Effect of added Sip1 on insoluble proteins of heated C. elegans lysate [1-214 of 1072]

Lysate from Caenorhabditis elegans lacking Hsp17 was heated at 37 °C for 90 minutes with or without recombinant Sip1, and the insoluble pellet was collected. Sip1 is a small heat shock protein, an ATP-independent chaperone that can co-aggregate with the proteins it binds, which enlarges the pellet.

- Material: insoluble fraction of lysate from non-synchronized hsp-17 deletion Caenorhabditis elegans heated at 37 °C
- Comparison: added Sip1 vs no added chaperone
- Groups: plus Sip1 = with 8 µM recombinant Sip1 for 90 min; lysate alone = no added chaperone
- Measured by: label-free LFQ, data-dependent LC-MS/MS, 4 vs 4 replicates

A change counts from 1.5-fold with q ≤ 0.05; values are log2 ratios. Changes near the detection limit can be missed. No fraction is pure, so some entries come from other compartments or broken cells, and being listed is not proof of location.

Of 2572 proteins tested, 576 were higher and 496 lower in “plus Sip1” than in “lysate alone”.

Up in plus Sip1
symbol	accession	protein name	log2 fold change	same direction in
pyp-1	Q18680	Inorganic pyrophosphatase 1	+4.9	4/4
gbf-1	G5EGS5	Golgi-specific brefeldin A-resistance guanine nucleotide exchange factor 1 homolog	+4.5	4/4
C02D5.4	D7SFI3	Glutathione S-transferase omega	+4.3	4/4
arf-3	G5EFK4	ADP-Ribosylation Factor related	+4.3	4/4
CELE_T16G1.7	Q9U368	CHK domain-containing protein	+4.3	4/4
npp-21	Q5WRT8	Nuclear Pore complex Protein	+4.2	4/4
plc-4	Q21754	Phosphoinositide phospholipase C	+4.2	4/4
tag-196	O16454	Cathepsin F	+4.1	4/4
npl-4.1	H2KYU6	Nuclear protein localization protein 4 homolog 1	+4.1	4/4
faah-4	Q9U217	Monoglyceride lipase faah-4	+4.0	4/4
fln-2	A0A0K3AW96	FiLamiN (Actin binding protein) homolog	+4.0	2/2
snr-3	Q10013	Probable small nuclear ribonucleoprotein Sm D1	+3.9	4/4
mop-25.1	Q7Z2A5	MO25 (MOuse embryo scaffolding Protein) homolog	+3.9	4/4
bpnt-1	Q23493	3(2), 5-BisPhosphate NucleoTidase 1 homolog	+3.8	4/4
hpo-19	O16521	NADH-cytochrome b5 reductase	+3.7	4/4
C01G10.7	Q93167	HpcH_HpaI domain-containing protein	+3.7	4/4
hacd-1	O44608	Hydroxy-Acyl-CoA Dehydrogenase	+3.6	4/4
ttr-48	Q23378	TransThyretin-Related family domain	+3.5	4/4
dhcr-24	O17397	Delta(24)-sterol reductase homolog dhcr-24	+3.5	4/4
C14F11.6	Q17993	dTDP-4-dehydrorhamnose 3,5-epimerase	+3.4	4/4
rpb-3	Q93338	RPOLD domain-containing protein	+3.4	4/4
CELE_F09C3.2	O17773	Phosphoglycolate phosphatase	+3.4	4/4
F09B12.3	O62146	Putative phospholipase B-like 2	+3.3	4/4
app-1	O44750	Xaa-Pro aminopeptidase app-1	+3.3	4/4
asp-3	P55956	Aspartic protease 3	+3.2	4/4
rae-1	Q93454	mRNA export factor rae-1	+3.2	4/4
F37C4.5	O44400	Protein F37C4.5	+3.1	4/4
mcm-2	Q9XXI9	DNA replication licensing factor MCM2	+3.0	4/4
eak-7	Q21342	TLDc domain-containing protein	+3.0	4/4
cest-35.1	O16497	Carboxylic ester hydrolase	+3.0	4/4
C46G7.2	O02141	Uncharacterized protein	+3.0	4/4
CELE_F53F1.3	P91998	Aldo_ket_red domain-containing protein	+3.0	4/4
acs-22	A0A131MB92	Fatty Acid CoA Synthetase family	+3.0	4/4
adss-1	P91134	Adenylosuccinate synthetase	+2.9	4/4
lec-9	G5EC10	Galectin	+2.9	4/4
clec-91	Q94417	C-type lectin domain-containing protein 91	+2.9	4/4
npp-13	Q9BKT9	Nuclear pore protein	+2.9	4/4
unc-78	Q11176	Actin-interacting protein 1	+2.9	4/4
CELE_Y66D12A.9	Q95PZ7	Proteasome activator complex subunit 3	+2.8	4/4
pes-9	O18000	M20_dimer domain-containing protein	+2.8	4/4
C35B1.5	O45060	Thioredoxin domain-containing protein	+2.8	4/4
pho-14	O17373	Intestinal acid PHOsphatase	+2.8	4/4
C27H6.8	O17606	MYG1 protein C27H6.8	+2.8	4/4
ule-3	Q18947	Uterine Lumin Expressed/locailized	+2.8	4/4
patr-1	Q20374	Protein PAT1 homolog 1	+2.8	4/4
bckd-1b	Q93619	Transket_pyr domain-containing protein	+2.7	4/4
CELE_T07D3.9	H2L0J4	HotDog ACOT-type domain-containing protein	+2.7	4/4
pfas-1	Q19311	Probable phosphoribosylformylglycinamidine synthase	+2.7	4/4
ugt-62	Q21603	UDP-glucuronosyltransferase	+2.7	4/4
pbs-6	P34286	Proteasome subunit beta type-1	+2.7	4/4
CELE_K06G5.1	Q9XUT9	VWFA domain-containing protein	+2.7	4/4
C05D11.1	P48053	Uncharacterized protein C05D11.1	+2.7	4/4
CELE_Y37A1B.5	Q9XXF9	Methanethiol oxidase	+2.7	4/4
CELE_F22G12.4	O45398	ANK_REP_REGION domain-containing protein	+2.6	4/4
ech-7	Q9NEZ8	Enoyl-CoA Hydratase	+2.6	4/4
dbr-1	Q966M6	Lariat debranching enzyme	+2.6	4/4
spl-3	Q966E7	Sphingosine Phosphate Lyase	+2.6	4/4
CELE_Y54E10A.6	Q9N3F2	B3_4 domain-containing protein	+2.6	4/4
C43E11.9	P91154	60S ribosome subunit biogenesis protein NIP7 homolog	+2.6	4/4
unc-132	A0A168H9Z7	AAA_28 domain-containing protein	+2.6	4/4
fcp-1	Q95QG8	RNA polymerase II subunit A C-terminal domain phosphatase	+2.6	4/4
sams-3	P50305	Probable S-adenosylmethionine synthase 3	+2.6	4/4
CELE_T24H7.2	Q22758	Hypoxia up-regulated protein 1	+2.6	4/4
sur-5	Q21166	Acetoacetyl-CoA synthetase	+2.6	4/4
lact-3	Q21569	Beta-lactamase domain-containing protein	+2.5	4/4
map-1	Q965Y1	Methionine aminopeptidase	+2.5	4/4
klp-7	G5ED75	Kinesin-like protein	+2.5	4/4
CELE_T02H6.11	Q9N5E4	Complex III subunit VII	+2.5	4/4
elpc-1	Q9N595	Elongator complex protein 1	+2.5	4/4
pdpr-1	Q9U300	Pyruvate Dehydrogenase Phosphatase Regulatory subunit	+2.5	4/4
gmps-1	Q09580	Probable GMP synthase [glutamine-hydrolyzing]	+2.5	4/4
gstk-2	Q18973	Glutathione s-transferase kappa 2	+2.5	4/4
ttll-12	Q09512	Tubulin--tyrosine ligase-like protein 12	+2.4	4/4
cht-3	Q18143	Chitinase-like protein C25A8.4	+2.4	3/3
ogdh-2	Q23629	Probable 2-oxoadipate dehydrogenase complex component E1 homolog	+2.4	4/4
skpo-1	Q20616	Peroxidase skpo-1	+2.4	4/4
C01G5.5	Q17568	Aldo_ket_red domain-containing protein	+2.4	4/4
F36G3.2	Q09318	Uncharacterized protein F36G3.2	+2.4	4/4
CELE_T13H5.4	Q22469	Matrin-type domain-containing protein	+2.4	4/4
rhi-1	Q20496	Probable rho GDP-dissociation inhibitor	+2.4	4/4
ctsa-1.1	P52717	Serine carboxypeptidase ctsa-1.1	+2.4	4/4
ZK632.4	P34650	Probable mannose-6-phosphate isomerase	+2.4	4/4
ppm-2	P49596	Probable protein phosphatase 2C T23F11.1	+2.3	4/4
CELE_Y54E2A.4	Q9XWI1	SEC63 domain-containing protein	+2.3	4/4
hpo-31	Q93795	CCA tRNA nucleotidyltransferase 1, mitochondrial	+2.3	4/4
metl-1	Q23126	tRNA (guanine-N(7)-)-methyltransferase	+2.3	4/4
gldc-1	Q21962	Glycine cleavage system P protein	+2.3	4/4
cdr-6	G5EET3	CaDmium Responsive	+2.3	4/4
clec-61	Q23565	C-type LECtin	+2.3	4/4
B0361.3	Q7JPQ6	Uncharacterized protein B0361.3	+2.3	4/4
bca-2	Q2YS41	Carbonic anhydrase	+2.3	4/4
agl-1	O62334	4-alpha-glucanotransferase	+2.3	4/4
K02D10.1	P34492	Putative NipSnap protein K02D10.1	+2.3	4/4
CELE_Y32F6A.5	G5EDP0	Retinoid-inducible serine carboxypeptidase	+2.2	4/4
CELE_ZK546.2	Q23526	Disease resistance R13L4/SHOC-2-like LRR domain-containing protein	+2.2	4/4
CELE_Y53H1B.2	G5EDV7	Slit-like 3 protein	+2.2	4/4
CELE_F17C8.9	C0P278	Aspartate dehydrogenase domain-containing protein	+2.2	4/4
tba-7	O18154	Tubulin alpha chain	+2.2	4/4

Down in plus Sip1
gene	accession	protein	log2 fold change	same direction in
F33H2.3	O62220	Acidic leucine-rich nuclear phosphoprotein 32-related protein 1	-5.4	4/4
nlp-77	Q17698	DUF148 domain-containing protein	-5.0	3/3
npa-1	G5EF32	Nematode Polyprotein Allergen related	-5.0	2/2
sgt-1	Q21746	Small Glutamine-rich Tetratrico repeat protein	-4.6	4/4
lmn-1	Q21443	Lamin-1	-4.3	2/2
vps-32.1	Q18886	Related to yeast Vacuolar Protein Sorting factor	-3.8	4/4
glrx-10	Q9N456	Glutaredoxin domain-containing protein	-3.8	2/2
far-1	P34382	Fatty-acid and retinol-binding protein 1	-3.7	2/2
eif-3.j	Q9XWP7	Eukaryotic Initiation Factor	-3.7	3/3
fkb-2	Q9U2Q8	Peptidylprolyl isomerase	-3.6	4/4
nifk-1	Q22135	RRM domain-containing protein	-3.3	4/4
lbp-9	Q965W1	Fatty acid-binding protein homolog 9	-3.1	4/4
trap-3	Q95XS1	Signal sequence receptor subunit gamma	-2.8	4/4
T19H12.2	O01615	Acidic leucine-rich nuclear phosphoprotein 32-related protein 2	-2.8	4/4
cyc-2.1	P19974	Cytochrome c 2.1	-2.8	4/4
fkb-6	O45418	Peptidylprolyl isomerase	-2.8	4/4
sod-1	P34697	Superoxide dismutase [Cu-Zn]	-2.8	3/3
sti-1	O16259	Stress-induced-phosphoprotein 1	-2.7	4/4
CELE_T19B10.2	Q22562	DUF19 domain-containing protein	-2.7	4/4
CELE_Y59E9AL.2	G5ECF8	Nematode Specific Peptide family	-2.5	2/2
him-4	A0A4V0IK01	EGF-like domain-containing protein	-2.5	4/4
ubc-7	P34477	Probable ubiquitin-conjugating enzyme E2 7	-2.5	3/3
CELE_K08D12.3	Q966I7	CCHC-type domain-containing protein	-2.5	3/3
CELE_F21D5.6	Q19684	RNase_H2-Ydr279 domain-containing protein	-2.4	4/4
vha-2	C0HLB4	V-type proton ATPase 16 kDa proteolipid subunit c 3	-2.4	4/4
CELE_Y38C1AA.7	Q9N431	DUF7087 domain-containing protein	-2.4	4/4
let-2	P17140	Collagen alpha-2(IV) chain	-2.3	3/3
ssb-1	O01806	Sjogren Syndrome antigen B homolog	-2.3	4/4
set-26	Q9U263	Histone-lysine N-methyltransferase set-26	-2.3	3/3
rps-21	P49197	Small ribosomal subunit protein eS21	-2.2	4/4
his-74	Q27532	Histone H3.3-like type 2	-2.2	4/4
did-2	Q9TXI3	Doa4-Independent Degradation, homologous to yeast Did2	-2.2	4/4
daf-41	Q23280	Co-chaperone protein daf-41	-2.1	4/4
tli-1	Q93565	ToLlIp homolog	-2.1	3/3
mai-2	O44441	ATPase inhibitor mai-2, mitochondrial	-2.1	4/4
let-754	P34346	Adenylate kinase	-2.1	4/4
garr-1	Q9TYK1	Probable H/ACA ribonucleoprotein complex subunit 1-like protein	-2.1	3/3
hmg-1.2	Q09390	High mobility group protein 1.2	-2.1	2/2
cdc-37	O02108	Probable Hsp90 co-chaperone cdc37	-2.1	4/4
ccar-1	A0A0S4XR43	SAP domain-containing protein	-2.1	4/4
prx-14	Q93930	Peroxin-14	-2.0	4/4
nduf-5	Q9N3D9	Complex I-15 kDa	-2.0	3/3
tat-1	Q9U280	Phospholipid-transporting ATPase tat-1	-2.0	4/4
pezo-1	A0A061ACU2	Piezo-type mechanosensitive ion channel component 1	-2.0	4/4
F27D4.4	Q93618	Zinc finger CCCH domain-containing protein 15 homolog	-2.0	4/4
vha-5	G5EEK9	V-type proton ATPase 116 kDa subunit a 2	-2.0	4/4
gly-8	O45293	Probable N-acetylgalactosaminyltransferase 8	-2.0	3/3
vps-2	Q9U2F6	Related to yeast Vacuolar Protein Sorting factor	-1.9	4/4
CELE_Y42H9AR.1	Q9N3Y1	GRASP55_65 domain-containing protein	-1.9	4/4
ctc-2	P24894	Cytochrome c oxidase subunit 2	-1.9	4/4
clic-1	P90961	Clathrin light chain	-1.9	3/3
imp-3	Q18408	IntraMembrane Protease (IMPAS) family	-1.9	4/4
cpn-4	O44727	Calponin-homology (CH) domain-containing protein	-1.9	4/4
F44B9.5	P34426	Lipid droplet-regulating VLDL assembly factor AUP1 homolog	-1.9	4/4
perm-2	O44145	PERMeable eggshell	-1.8	4/4
CELE_K11H12.7	P91372	Protein sleepless	-1.8	4/4
fipr-21	Q20277	FIP (Fungus-Induced Protein) Related	-1.8	4/4
CELE_F30H5.3	Q09983	BPTI/Kunitz inhibitor domain-containing protein	-1.8	3/3
snap-29	P83351	Soluble NSF attachment protein 29	-1.8	4/4
sfxn-5	Q5FC79	Sideroflexin-5	-1.8	4/4
unc-22	Q23551	Twitchin	-1.8	4/4
cpn-1	G5EFB5	CPN-1	-1.8	4/4
daf-16	O16850	Forkhead box protein O	-1.7	2/2
tcc-1	Q9GRZ9	Transmembrane and Coiled-Coil protein	-1.7	4/4
nova-1	Q9GRY9	KH domain-containing protein	-1.7	4/4
dad-1	P52872	Dolichyl-diphosphooligosaccharide--protein glycosyltransferase subunit dad-1	-1.7	4/4
CELE_F40F8.5	H2L296	Secreted protein	-1.7	4/4
tat-5	G5EBH1	Probable phospholipid-transporting ATPase tat-5	-1.7	3/3
CELE_F45H10.3	O02267	Complex I-B14.5a	-1.7	4/4
ncx-2	H2KYP3	Sodium-calcium exchanger	-1.7	4/4
ule-5	Q9XWT3	Uterine Lumin Expressed/locailized	-1.7	3/3
CELE_Y105E8A.25	A0A0K3ATL6	DH domain-containing protein	-1.7	4/4
CELE_ZC477.3	H2KZ70	Coiled-coil domain-containing protein 51	-1.7	4/4
pdi-3	G5ED07	Protein disulfide-isomerase	-1.7	4/4
sbds-1	Q23202	Ribosome maturation protein SBDS	-1.7	4/4
CELE_Y92H12BL.7	A0A5S9MQG4	Rho-GAP domain-containing protein	-1.6	3/3
stt-3	P46975	Dolichyl-diphosphooligosaccharide--protein glycosyltransferase subunit stt-3	-1.6	4/4
CELE_F17E9.5	O61521	DUF7087 domain-containing protein	-1.6	4/4
hpo-8	O17040	Very-long-chain (3R)-3-hydroxyacyl-CoA dehydratase hpo-8	-1.6	4/4
nola-3	Q9XVR8	Putative H/ACA ribonucleoprotein complex subunit 3	-1.6	4/4
CELE_M142.5	Q21541	AD domain-containing protein	-1.6	4/4
mrg-1	A7DTF0	Mortality factor related protein 1	-1.6	2/2
oxy-5	A7DT45	Uncharacterized protein	-1.6	4/4
mogs-1	Q19426	Mannosyl-oligosaccharide glucosidase	-1.6	4/4
lias-1	Q21452	Lipoyl synthase, mitochondrial	-1.6	4/4
CELE_F55F8.2	P91340	RNA helicase	-1.6	4/4
sto-1	Q19200	Stomatin-1	-1.6	4/4
pqn-53	Q21793	Prion-like-(Q/N-rich)-domain-bearing protein	-1.6	4/4
mbd-2	G5ECR1	MBD_C domain-containing protein	-1.6	4/4
CELE_Y71G12B.6	Q95XM5	NAD(P)-bd_dom domain-containing protein	-1.6	4/4
folt-2	O45166	Folate-like transporter 2	-1.6	4/4
prp-3	Q21486	Yeast PRP (Splicing factor) related	-1.6	4/4
unc-1	Q21190	Protein unc-1	-1.6	4/4
C01B10.3	Q17543	Endonuclease/exonuclease/phosphatase family protein	-1.5	4/4
skr-4	Q9U1Y9	Skp1-related protein	-1.5	3/3
rnp-1	Q10667	RNA-binding protein rnp-1	-1.5	4/4
CELE_T01C8.2	Q22065	PHB domain-containing protein	-1.5	4/4

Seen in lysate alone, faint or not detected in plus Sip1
gene	accession	protein name	replicates detected
spp-10	Q4JFH6	SaPosin-like Protein family	4/4
oig-2	Q9XWM1	Ig-like domain-containing protein	4/4
CELE_Y75B8A.7	Q9XW58	U3 small nucleolar ribonucleoprotein protein MPP10	4/4
mlc-5	Q9XVI9	Myosin-2 essential light chain	4/4
metl-18	Q21069	MEthylTransferase Like	4/4
cah-6	O02637	Carbonic anhydrase	4/4
cyn-5	P52013	Peptidyl-prolyl cis-trans isomerase 5	4/4
wrt-2	Q20677	WaRThog (Hedgehog-like family)	4/4
cpf-2	O45577	RRM domain-containing protein	4/4
rhr-1	Q22947	Rh-like protein-2	4/4
K07C11.7	Q21268	UPF0046 protein K07C11.7	4/4
trpp-3	P34605	Trafficking protein particle complex subunit 3 homolog	4/4
epn-1	Q9BI72	ENTH domain-containing protein	4/4
ari-1.1	O01965	E3 ubiquitin-protein ligase ari-1.1	4/4
gyf-1	Q09237	GYF domain-containing protein gyf-1	4/4
ears-2	O44413	Glutamyl-tRNA synthetase	4/4
ccg-1	Q9NA39	Conserved Cysteine/Glycine domain protein	4/4
nlt-1	Q23655	Non-specific lipid-transfer protein-like 1	4/4
far-2	P34383	Fatty-acid and retinol-binding protein 2	4/4

Many enzymes and trafficking proteins rise in the pellet with Sip1, including inorganic pyrophosphatase PYP-1, the Arf exchange factor GBF-1 and ARF-3. Several proteins fall strongly, among them the polyprotein allergen NPA-1, the lipid-binding FAR-1 and the co-chaperone SGT-1. Because the pellet grows when Sip1 is added, small decreases may reflect dilution among more material and not a true loss.